Rattus norvegicus Dehydrogenase/reductase SDR family member 1 (Dhrs1)

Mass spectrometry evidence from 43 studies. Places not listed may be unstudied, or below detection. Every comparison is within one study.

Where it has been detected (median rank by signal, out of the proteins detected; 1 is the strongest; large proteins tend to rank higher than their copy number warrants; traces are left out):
* medial amygdala — no. 520 of 4500 (1 study)
* kidney tubules — no. 1100 of 5900 (1 study)
* glomerulus — no. 1200 of 6200 (1 study)
* NR8383 cells — no. 1200 of 6000 (1 study)
* RCS cells — no. 910 of 3400 (1 study)
* cultured neuronal cells — no. 1600 of 6300 (1 study)
* primary hepatocytes — no. 940 of 2200 (1 study)
* PC12 cells — no. 1300 of 3600 (1 study)
* liver — no. 1300 of 3700 (7 studies, 780 to 2200)
* ovary — no. 1300 of 2400 (1 study)
* bone marrow mesenchymal stromal cells — no. 2400 of 7300 (1 study)
* cardiac fibroblasts — no. 1500 of 2800 (1 study)
* lung — no. 2500 of 7600 (2 studies, 1500 to 3500)
* R28 cells — no. 2000 of 4200 (1 study)
* Sertoli cells — no. 2100 of 4400 (1 study)
* kidney — no. 2700 of 7300 (3 studies, 2400 to 2800)
* INS-1E cells — no. 3400 of 10000 (1 study)
* cardiomyocytes — no. 2200 of 4200 (2 studies, 1900 to 2500)
* INS-1 cells — no. 2500 of 5000 (1 study)
* astrocytes — no. 2100 of 3700 (1 study)
* trigeminal ganglion — no. 2500 of 4800 (1 study)
* spinal cord — no. 3000 of 6900 (2 studies, 2400 to 3700)
* neurointermediate lobe of pituitary — no. 3300 of 7400 (2 studies, 2800 to 3800)
* oligodendrocyte precursor cells — no. 2200 of 3400 (1 study)
* cortical neurons — no. 2600 of 4700 (1 study)
* atrial cardiomyocytes — no. 2700 of 4400 (1 study)
* submandibular gland — no. 2900 of 4700 (1 study)
* hippocampus — no. 3600 of 6800 (4 studies, 830 to 4400)
* testis — no. 3700 of 5600 (1 study)
* primitive heart tube — no. 4200 of 7100 (1 study)
* heart — no. 4500 of 6700 (1 study)

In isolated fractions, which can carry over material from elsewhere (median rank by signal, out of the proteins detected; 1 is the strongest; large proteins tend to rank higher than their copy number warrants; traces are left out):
* liver, microsomes — no. 670 of 5400 (1 study)
* L6 myoblasts, membranes — no. 890 of 6200 (1 study)
* INS-1E cells, membranes — no. 2000 of 9300 (1 study)

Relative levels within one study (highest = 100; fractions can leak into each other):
* fractions of INS-1E cells: membranes 100, whole 46, nucleus 18

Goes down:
* 7-day myotubes vs undifferentiated myoblasts, in membrane-enriched fraction of rat L6 myoblast cell line differentiated into myotubes: 1.9-fold (n=3)

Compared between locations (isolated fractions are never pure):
* membrane fraction vs total lysate, in Rattus norvegicus INS-1E cells: 1.7-fold higher (n=3)
* nucleus vs total lysate, in Rattus norvegicus INS-1E cells: 2.6-fold lower (n=3)
* lung vs kidney, in Rattus norvegicus: 1.7-fold lower (n=4)
* testis vs kidney, in Rattus norvegicus: 1.6-fold lower (n=4)